== GCD6 (Translation initiation factor eIF2B subunit epsilon), Saccharomyces cerevisiae [P32501] ==

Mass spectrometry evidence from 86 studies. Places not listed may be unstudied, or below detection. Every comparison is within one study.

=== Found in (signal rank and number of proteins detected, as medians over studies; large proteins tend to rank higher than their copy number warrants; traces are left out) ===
cultured cells [#1000 of 3200 (75 studies, middle half 770 to 1200)]
meiotic cells [#1300 of 2600 (1 study)]
colonies [#1300 of 2500 (1 study)]

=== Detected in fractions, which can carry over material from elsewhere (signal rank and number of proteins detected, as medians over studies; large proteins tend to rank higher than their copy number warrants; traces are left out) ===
cultured cells, ribosomes [#170 of 1900 (1 study)]
cultured cells, soluble fraction [#620 of 2700 (1 study)]
cultured cells, chromatin [#920 of 4300 (2 studies, 680 to 1200)]
cultured cells, vacuolar membrane [#720 of 2600 (1 study)]
cultured cells, ER membranes, Rtn1 immunoisolation [#670 of 2300 (1 study)]
cultured cells, insoluble fraction [#880 of 3300 (1 study)]

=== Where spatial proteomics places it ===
cytosol [yeast cells]

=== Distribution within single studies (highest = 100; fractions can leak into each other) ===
fractions of cultured cells: whole 100, carbonate-washed membranes 74, ER membranes, Rtn1 immunoisolation 62, crude membranes 58
fractions of cultured cells: 100 kDa filter retentate 100
fractions of cultured cells: cytosol 100, 78,000 g pellet 70, 1,000 g pellet 45, 24,000 g pellet 39, down to 6,000 g pellet 25

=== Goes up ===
0.45 mM H2O2 (15 min) vs untreated, monosome fraction — sucrose gradient fractions of formaldehyde-crosslinked cytoplasmic extracts from Saccharomyces cerevisiae BY4741 cells — 2.2× (n=4)

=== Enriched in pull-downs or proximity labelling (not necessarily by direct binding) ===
GFP-Sgt1 pull-down vs GFP alone, at 30 °C — anti-GFP pull-downs from Saccharomyces cerevisiae cells expressing GFP or GFP-Sgt1 — 2.1× (n=4)
wild-type uS5-FTP pull-down vs FTP alone — FTP affinity purifications from Saccharomyces cerevisiae cells — quantified only in uS5 wild type (n=4)

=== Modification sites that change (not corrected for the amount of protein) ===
S360 phosphorylation (P32501): rapamycin for 1 h vs untreated, in npr1 deletion cells — Saccharomyces cerevisiae cells grown in synthetic dextrose complete medium — 74× lower (n=3)
S449 phosphorylation (P32501): starvation vs exponential growth — Saccharomyces cerevisiae BY4741 cells — 4.4× higher (n=2)
S478 phosphorylation (P32501): starvation vs exponential growth — Saccharomyces cerevisiae BY4741 cells — 5× lower (n=2)
S481 phosphorylation (P32501): starvation vs exponential growth — Saccharomyces cerevisiae BY4741 cells — 4.8× lower (n=2)
S525 phosphorylation (P32501): nitrogen starvation vs exponential growth, wild type — Saccharomyces cerevisiae wild-type cells grown in synthetic dextrose complete medium — 9× higher (n=6)
S538 phosphorylation (P32501): nitrogen starvation vs exponential growth, wild type — Saccharomyces cerevisiae wild-type cells grown in synthetic dextrose complete medium — 4.9× higher (n=6)